Proteome of human primary acute myeloid leukemia bone marrow cells cultured alone or on HS-5 stromal cells (1 to 216 of 2168)

Mononuclear cells were isolated by density centrifugation from bone marrow aspirates of patients with acute myeloid leukemia and cultured overnight, either alone or on a layer of the HS-5 human bone marrow stromal cell line. HS-5 stroma is used to model the bone marrow niche, which supports leukemic cells and protects them from therapy. This page pools the monoculture and coculture samples to show what these leukemic cell preparations contain overall.

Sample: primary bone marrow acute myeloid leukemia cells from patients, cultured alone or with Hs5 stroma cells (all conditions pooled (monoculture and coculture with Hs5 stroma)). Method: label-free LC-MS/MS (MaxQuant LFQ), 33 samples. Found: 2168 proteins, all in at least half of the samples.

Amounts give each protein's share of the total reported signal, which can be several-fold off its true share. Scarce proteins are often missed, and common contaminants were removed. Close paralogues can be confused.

| Rank | Symbol | Name | Amount (%) | Seen in |
| --- | --- | --- | --- | --- |
| 1 | H4C1 | Histone H4 | 4.1 | 33/33 |
| 2 | GAPDH | Glyceraldehyde-3-phosphate dehydrogenase | 3 | 33/33 |
| 3 | VIM | Vimentin | 2.8 | 33/33 |
| 4 | MPO | Myeloperoxidase | 1.4 | 33/33 |
| 5 | PPIA | Peptidyl-prolyl cis-trans isomerase A | 1.1 | 33/33 |
| 6 | CAT | Catalase | 1.1 | 33/33 |
| 7 | HSPD1 | 60 kDa heat shock protein, mitochondrial | 1.1 | 33/33 |
| 8 | PGK1 | Phosphoglycerate kinase 1 | 1 | 33/33 |
| 9 | S100A9 | Protein S100-A9 | 0.98 | 33/33 |
| 10 | ALDOA | Fructose-bisphosphate aldolase A | 0.9 | 33/33 |
| 11 | TPI1 | Triosephosphate isomerase | 0.9 | 33/33 |
| 12 | S100A8 | Protein S100-A8 | 0.87 | 33/33 |
| 13 | LCP1 | Plastin-2 | 0.86 | 33/33 |
| 14 | ANXA1 | Annexin A1 | 0.82 | 33/33 |
| 15 | MYH9 | Myosin-9 | 0.8 | 33/33 |
| 16 | LGALS1 | Galectin-1 | 0.77 | 33/33 |
| 17 | P4HB | Protein disulfide-isomerase | 0.74 | 33/33 |
| 18 | PFN1 | Profilin-1 | 0.72 | 33/33 |
| 19 | ATP5F1B | ATP synthase F(1) complex subunit beta, mitochondrial | 0.71 | 33/33 |
| 20 | HNRNPA2B1 | Heterogeneous nuclear ribonucleoproteins A2/B1 | 0.7 | 33/33 |
| 21 | HSPA8 | Heat shock cognate 71 kDa protein | 0.67 | 33/33 |
| 22 | EEF2 | Elongation factor 2 | 0.66 | 33/33 |
| 23 | MSN | Moesin | 0.63 | 33/33 |
| 24 | FLNA | Filamin-A | 0.62 | 33/33 |
| 25 | HSPA5 | Endoplasmic reticulum chaperone BiP | 0.61 | 33/33 |
| 26 | ENO1 | Alpha-enolase | 0.61 | 33/33 |
| 27 | ATP5F1A | ATP synthase F(1) complex subunit alpha, mitochondrial | 0.61 | 33/33 |
| 28 | HNRNPU | Heterogeneous nuclear ribonucleoprotein U | 0.6 | 33/33 |
| 29 | TALDO1 | Transaldolase | 0.59 | 33/33 |
| 30 | TMSB4X | Thymosin beta-4 | 0.58 | 33/33 |
| 31 | SERPINB1 | Leukocyte elastase inhibitor | 0.58 | 33/33 |
| 32 | HSP90AA1 | Heat shock protein HSP 90-alpha | 0.55 | 33/33 |
| 33 | PDIA3 | Protein disulfide-isomerase A3 | 0.55 | 33/33 |
| 34 | LMNB1 | Lamin-B1 | 0.55 | 33/33 |
| 35 | LYZ | Lysozyme C | 0.53 | 32/33 |
| 36 | HSP90B1 | Endoplasmin | 0.53 | 33/33 |
| 37 | H1-5 | Histone H1.5 | 0.52 | 33/33 |
| 38 | YWHAZ | 14-3-3 protein zeta/delta | 0.51 | 33/33 |
| 39 | CFL1 | Cofilin-1 | 0.5 | 33/33 |
| 40 | HNRNPM | Heterogeneous nuclear ribonucleoprotein M | 0.49 | 33/33 |
| 41 | HSP90AB1 | Heat shock protein HSP 90-beta | 0.48 | 33/33 |
| 42 | TKT | Transketolase | 0.45 | 33/33 |
| 43 | CALR | Calreticulin | 0.45 | 33/33 |
| 44 | NCL | Nucleolin | 0.43 | 33/33 |
| 45 | TAGLN2 | Transgelin-2 | 0.42 | 33/33 |
| 46 | LDHB | L-lactate dehydrogenase B chain | 0.42 | 33/33 |
| 47 | CLIC1 | Chloride intracellular channel protein 1 | 0.41 | 33/33 |
| 48 | HNRNPC/HNRNPCL1 | Heterogeneous nuclear ribonucleoproteins C1/C2 | 0.41 | 33/33 |
| 49 | EEF1A1/EEF1A1P5 | Elongation factor 1-alpha 1 | 0.4 | 33/33 |
| 50 | ANXA2/ANXA2P2 | Annexin A2 | 0.4 | 33/33 |
| 51 | CORO1A | Coronin-1A | 0.39 | 33/33 |
| 52 | HNRNPA1/HNRNPA1L2 | Heterogeneous nuclear ribonucleoprotein A1 | 0.38 | 33/33 |
| 53 | AHNAK | Neuroblast differentiation-associated protein AHNAK | 0.38 | 33/33 |
| 54 | TLN1 | Talin-1 | 0.37 | 33/33 |
| 55 | NPM1 | Nucleophosmin | 0.36 | 33/33 |
| 56 | H2BC14/H2BC15/H2BC9/… | Histone H2B type 1-M | 0.36 | 33/33 |
| 57 | MDH2 | Malate dehydrogenase, mitochondrial | 0.34 | 33/33 |
| 58 | LDHA | L-lactate dehydrogenase A chain | 0.34 | 33/33 |
| 59 | LMNA | Prelamin-A/C | 0.33 | 32/33 |
| 60 | PRDX1 | Peroxiredoxin-1 | 0.32 | 33/33 |
| 61 | YWHAE | 14-3-3 protein epsilon | 0.3 | 33/33 |
| 62 | GSTP1 | Glutathione S-transferase P | 0.3 | 33/33 |
| 63 | IDH2 | Isocitrate dehydrogenase [NADP], mitochondrial | 0.27 | 33/33 |
| 64 | RPS3A | Small ribosomal subunit protein eS1 | 0.26 | 33/33 |
| 65 | SOD2 | Superoxide dismutase [Mn], mitochondrial | 0.25 | 33/33 |
| 66 | SFPQ | Splicing factor, proline- and glutamine-rich | 0.25 | 33/33 |
| 67 | NONO | Non-POU domain-containing octamer-binding protein | 0.25 | 33/33 |
| 68 | UBA1 | Ubiquitin-like modifier-activating enzyme 1 | 0.24 | 33/33 |
| 69 | CCT8 | T-complex protein 1 subunit theta | 0.24 | 33/33 |
| 70 | ARHGDIB | Rho GDP-dissociation inhibitor 2 | 0.24 | 33/33 |
| 71 | HSPE1 | 10 kDa heat shock protein, mitochondrial | 0.24 | 32/33 |
| 72 | S100A6 | Protein S100-A6 | 0.23 | 31/33 |
| 73 | XRCC5 | X-ray repair cross-complementing protein 5 | 0.23 | 33/33 |
| 74 | XRCC6 | X-ray repair cross-complementing protein 6 | 0.23 | 33/33 |
| 75 | RAN | GTP-binding nuclear protein Ran | 0.23 | 33/33 |
| 76 | VCP | Transitional endoplasmic reticulum ATPase | 0.23 | 33/33 |
| 77 | PTMA | Prothymosin alpha | 0.22 | 33/33 |
| 78 | PPIB | Peptidyl-prolyl cis-trans isomerase B | 0.22 | 33/33 |
| 79 | HNRNPD | Heterogeneous nuclear ribonucleoprotein D0 | 0.22 | 33/33 |
| 80 | RPSA | Small ribosomal subunit protein uS2 | 0.22 | 33/33 |
| 81 | HMGB2 | High mobility group protein B2 | 0.22 | 33/33 |
| 82 | CALM1 | Calmodulin | 0.22 | 33/33 |
| 83 | HSPA9 | Stress-70 protein, mitochondrial | 0.21 | 33/33 |
| 84 | ANXA6 | Annexin A6 | 0.21 | 33/33 |
| 85 | CLTC | Clathrin heavy chain 1 | 0.21 | 33/33 |
| 86 | CTSG | Cathepsin G | 0.21 | 30/33 |
| 87 | TPM3 | Tropomyosin alpha-3 chain | 0.2 | 33/33 |
| 88 | ANP32A | Acidic leucine-rich nuclear phosphoprotein 32 family member A | 0.2 | 33/33 |
| 89 | MIF | Macrophage migration inhibitory factor | 0.2 | 33/33 |
| 90 | S100A4 | Protein S100-A4 | 0.2 | 32/33 |
| 91 | CCT2 | T-complex protein 1 subunit beta | 0.2 | 33/33 |
| 92 | PCBP1 | Poly(rC)-binding protein 1 | 0.2 | 33/33 |
| 93 | PARK7 | Parkinson disease protein 7 | 0.19 | 33/33 |
| 94 | PRDX3 | Thioredoxin-dependent peroxide reductase, mitochondrial | 0.19 | 33/33 |
| 95 | ACTN4 | Alpha-actinin-4 | 0.19 | 33/33 |
| 96 | HMGB1/HMGB1P1 | High mobility group protein B1 | 0.19 | 33/33 |
| 97 | MACROH2A1 | Core histone macro-H2A.1 | 0.19 | 33/33 |
| 98 | ELANE | Neutrophil elastase | 0.18 | 28/33 |
| 99 | PRKDC | DNA-dependent protein kinase catalytic subunit | 0.18 | 33/33 |
| 100 | RPLP2 | Large ribosomal subunit protein P2 | 0.18 | 31/33 |
| 101 | PRDX6 | Peroxiredoxin-6 | 0.18 | 33/33 |
| 102 | TUBB | Tubulin beta chain | 0.17 | 33/33 |
| 103 | TUFM | Elongation factor Tu, mitochondrial | 0.17 | 33/33 |
| 104 | ARPC2 | Actin-related protein 2/3 complex subunit 2 | 0.17 | 33/33 |
| 105 | RPS3 | Small ribosomal subunit protein uS3 | 0.17 | 33/33 |
| 106 | AK2 | Adenylate kinase 2, mitochondrial | 0.17 | 33/33 |
| 107 | CCT5 | T-complex protein 1 subunit epsilon | 0.17 | 33/33 |
| 108 | RPS12 | Small ribosomal subunit protein eS12 | 0.17 | 33/33 |
| 109 | PGAM1 | Phosphoglycerate mutase 1 | 0.17 | 33/33 |
| 110 | PHB1 | Prohibitin 1 | 0.16 | 32/33 |
| 111 | CCT3 | T-complex protein 1 subunit gamma | 0.16 | 33/33 |
| 112 | WDR1 | WD repeat-containing protein 1 | 0.16 | 33/33 |
| 113 | EIF5A/EIF5AL1/EIF5A2 | Eukaryotic translation initiation factor 5A-1 | 0.16 | 33/33 |
| 114 | DHX9 | ATP-dependent RNA helicase A | 0.15 | 33/33 |
| 115 | H2AC20/H2AC18/H2AC14/… | Histone H2A type 2-C | 0.15 | 29/33 |
| 116 | TCP1 | T-complex protein 1 subunit alpha | 0.15 | 33/33 |
| 117 | HSPA1A | Heat shock 70 kDa protein 1A/1B | 0.15 | 33/33 |
| 118 | VDAC1 | Non-selective voltage-gated ion channel VDAC1 | 0.15 | 33/33 |
| 119 | MNDA | Myeloid cell nuclear differentiation antigen | 0.15 | 29/33 |
| 120 | PA2G4 | Proliferation-associated protein 2G4 | 0.15 | 33/33 |
| 121 | KPNB1 | Importin subunit beta-1 | 0.15 | 33/33 |
| 122 | RACK1 | Small ribosomal subunit protein RACK1 | 0.15 | 33/33 |
| 123 | RPLP0/RPLP0P6 | Large ribosomal subunit protein uL10 | 0.15 | 33/33 |
| 124 | RPS18 | Small ribosomal subunit protein uS13 | 0.14 | 33/33 |
| 125 | CCT6A | T-complex protein 1 subunit zeta | 0.14 | 33/33 |
| 126 | HNRNPL | Heterogeneous nuclear ribonucleoprotein L | 0.14 | 33/33 |
| 127 | PGD | 6-phosphogluconate dehydrogenase, decarboxylating | 0.14 | 33/33 |
| 128 | EIF4A1 | Eukaryotic initiation factor 4A-I | 0.14 | 33/33 |
| 129 | MATR3 | Matrin-3 | 0.14 | 33/33 |
| 130 | ANXA5 | Annexin A5 | 0.14 | 33/33 |
| 131 | TXN | Thioredoxin | 0.14 | 33/33 |
| 132 | HADHA | Trifunctional enzyme subunit alpha, mitochondrial | 0.14 | 33/33 |
| 133 | CCT4 | T-complex protein 1 subunit delta | 0.13 | 33/33 |
| 134 | S100A11 | Protein S100-A11 | 0.13 | 33/33 |
| 135 | PHB2 | Prohibitin-2 | 0.13 | 33/33 |
| 136 | PRKCSH | Glucosidase 2 subunit beta | 0.13 | 33/33 |
| 137 | CCT7 | T-complex protein 1 subunit eta | 0.13 | 33/33 |
| 138 | RPL4 | Large ribosomal subunit protein uL4 | 0.13 | 33/33 |
| 139 | LMNB2 | Lamin-B2 | 0.13 | 33/33 |
| 140 | PTBP1 | Polypyrimidine tract-binding protein 1 | 0.13 | 33/33 |
| 141 | VDAC2 | Non-selective voltage-gated ion channel VDAC2 | 0.13 | 33/33 |
| 142 | PLIN3 | Perilipin-3 | 0.13 | 33/33 |
| 143 | G6PD | Glucose-6-phosphate 1-dehydrogenase | 0.13 | 33/33 |
| 144 | MYL6 | Myosin light polypeptide 6 | 0.13 | 33/33 |
| 145 | STIP1 | Stress-induced-phosphoprotein 1 | 0.12 | 33/33 |
| 146 | SRSF1 | Serine/arginine-rich splicing factor 1 | 0.12 | 33/33 |
| 147 | RNH1 | Ribonuclease inhibitor | 0.12 | 33/33 |
| 148 | PSME1 | Proteasome activator complex subunit 1 | 0.12 | 33/33 |
| 149 | CTSD | Cathepsin D | 0.12 | 33/33 |
| 150 | RPS11 | Small ribosomal subunit protein uS17 | 0.12 | 33/33 |
| 151 | SERPINB2 | Plasminogen activator inhibitor 2 | 0.12 | 27/33 |
| 152 | ACTN1 | Alpha-actinin-1 | 0.12 | 33/33 |
| 153 | RPL3 | Large ribosomal subunit protein uL3 | 0.12 | 33/33 |
| 154 | PTPN6 | Tyrosine-protein phosphatase non-receptor type 6 | 0.12 | 33/33 |
| 155 | MDH1 | Malate dehydrogenase, cytoplasmic | 0.12 | 33/33 |
| 156 | PEBP1 | Phosphatidylethanolamine-binding protein 1 | 0.12 | 33/33 |
| 157 | VCL | Vinculin | 0.12 | 33/33 |
| 158 | PCNA | Proliferating cell nuclear antigen | 0.12 | 33/33 |
| 159 | EEF1G | Elongation factor 1-gamma | 0.12 | 33/33 |
| 160 | HADHB | Trifunctional enzyme subunit beta, mitochondrial | 0.12 | 32/33 |
| 161 | ACTR3 | Actin-related protein 3 | 0.12 | 33/33 |
| 162 | RPL7 | Large ribosomal subunit protein uL30 | 0.11 | 33/33 |
| 163 | SRSF3 | Serine/arginine-rich splicing factor 3 | 0.11 | 33/33 |
| 164 | RPS2 | Small ribosomal subunit protein uS5 | 0.11 | 33/33 |
| 165 | DARS1 | Aspartate--tRNA ligase, cytoplasmic | 0.11 | 33/33 |
| 166 | TRIM28 | Transcription intermediary factor 1-beta | 0.11 | 33/33 |
| 167 | PNP | Purine nucleoside phosphorylase | 0.11 | 33/33 |
| 168 | AHCY | Adenosylhomocysteinase | 0.11 | 33/33 |
| 169 | DYNC1H1 | Cytoplasmic dynein 1 heavy chain 1 | 0.11 | 33/33 |
| 170 | CAPZB | F-actin-capping protein subunit beta | 0.11 | 33/33 |
| 171 | AZU1 | Azurocidin | 0.11 | 31/33 |
| 172 | ACLY | ATP-citrate synthase | 0.11 | 33/33 |
| 173 | GDI2 | Rab GDP dissociation inhibitor beta | 0.11 | 33/33 |
| 174 | YWHAQ | 14-3-3 protein theta | 0.11 | 33/33 |
| 175 | DDX17 | Probable ATP-dependent RNA helicase DDX17 | 0.11 | 33/33 |
| 176 | PDIA6 | Protein disulfide-isomerase A6 | 0.11 | 33/33 |
| 177 | KHSRP | Far upstream element-binding protein 2 | 0.11 | 33/33 |
| 178 | PDIA4 | Protein disulfide-isomerase A4 | 0.11 | 33/33 |
| 179 | CAPG | Macrophage-capping protein | 0.11 | 33/33 |
| 180 | ATP5PO | ATP synthase peripheral stalk subunit OSCP, mitochondrial | 0.11 | 32/33 |
| 181 | RPN1 | Dolichyl-diphosphooligosaccharide--protein glycosyltransferase subunit 1 | 0.11 | 33/33 |
| 182 | RPL6 | Large ribosomal subunit protein eL6 | 0.11 | 33/33 |
| 183 | PRDX5 | Peroxiredoxin-5, mitochondrial | 0.1 | 33/33 |
| 184 | YWHAG | 14-3-3 protein gamma | 0.1 | 33/33 |
| 185 | FABP5 | Fatty acid-binding protein 5 | 0.1 | 33/33 |
| 186 | PTGES3 | Prostaglandin E synthase 3 | 0.1 | 33/33 |
| 187 | SAMHD1 | Deoxynucleoside triphosphate triphosphohydrolase SAMHD1 | 0.1 | 30/33 |
| 188 | RPS9 | Small ribosomal subunit protein uS4 | 0.1 | 33/33 |
| 189 | PDCD6IP | Programmed cell death 6-interacting protein | 0.1 | 33/33 |
| 190 | RPS19 | Small ribosomal subunit protein eS19 | 0.1 | 33/33 |
| 191 | GPI | Glucose-6-phosphate isomerase | 0.1 | 33/33 |
| 192 | RPS8 | Small ribosomal subunit protein eS8 | 0.099 | 33/33 |
| 193 | RPL18 | Large ribosomal subunit protein eL18 | 0.099 | 33/33 |
| 194 | HNRNPUL2 | Heterogeneous nuclear ribonucleoprotein U-like protein 2 | 0.098 | 33/33 |
| 195 | ITGB2 | Integrin beta-2 | 0.098 | 31/33 |
| 196 | RPL13 | Large ribosomal subunit protein eL13 | 0.098 | 33/33 |
| 197 | NASP | Nuclear autoantigenic sperm protein | 0.098 | 31/33 |
| 198 | SH3BGRL3 | SH3 domain-binding glutamic acid-rich-like protein 3 | 0.097 | 31/33 |
| 199 | RPS5 | Small ribosomal subunit protein uS7 | 0.097 | 33/33 |
| 200 | ECH1 | Delta(3,5)-Delta(2,4)-dienoyl-CoA isomerase, mitochondrial | 0.097 | 33/33 |
| 201 | RPS16 | Small ribosomal subunit protein uS9 | 0.096 | 31/33 |
| 202 | PKM | Pyruvate kinase PKM | 0.095 | 33/33 |
| 203 | SET | Protein SET | 0.095 | 33/33 |
| 204 | ACTR2 | Actin-related protein 2 | 0.094 | 33/33 |
| 205 | DBI | Acyl-CoA-binding protein | 0.094 | 32/33 |
| 206 | HYOU1 | Hypoxia up-regulated protein 1 | 0.094 | 33/33 |
| 207 | RPL7A | Large ribosomal subunit protein eL8 | 0.094 | 33/33 |
| 208 | SND1 | Staphylococcal nuclease domain-containing protein 1 | 0.093 | 33/33 |
| 209 | ARPC4 | Actin-related protein 2/3 complex subunit 4 | 0.093 | 33/33 |
| 210 | ETFA | Electron transfer flavoprotein subunit alpha, mitochondrial | 0.091 | 33/33 |
| 211 | IQGAP1 | Ras GTPase-activating-like protein IQGAP1 | 0.09 | 33/33 |
| 212 | FSCN1 | Fascin | 0.09 | 31/33 |
| 213 | ACADVL | Very long-chain specific acyl-CoA dehydrogenase, mitochondrial | 0.089 | 33/33 |
| 214 | MTHFD1 | C-1-tetrahydrofolate synthase, cytoplasmic | 0.089 | 33/33 |
| 215 | NAMPT | Nicotinamide phosphoribosyltransferase | 0.089 | 32/33 |
| 216 | RPL5 | Large ribosomal subunit protein uL18 | 0.088 | 33/33 |

Values are each protein's share of total measured intensity, not absolute amounts, and the samples come from 14 patients, each measured both alone and in coculture, so they are not independent individuals. Besides histones, glycolytic enzymes and chaperones, the most abundant proteins include markers of myeloid identity and granules such as myeloperoxidase, S100-A8, S100-A9, lysozyme C, leukocyte elastase inhibitor and plastin-2. Because the cells are a mononuclear fraction of marrow rather than sorted blasts, some non-leukemic blood cells contribute, and coculture samples may carry a small share of stromal cell proteins.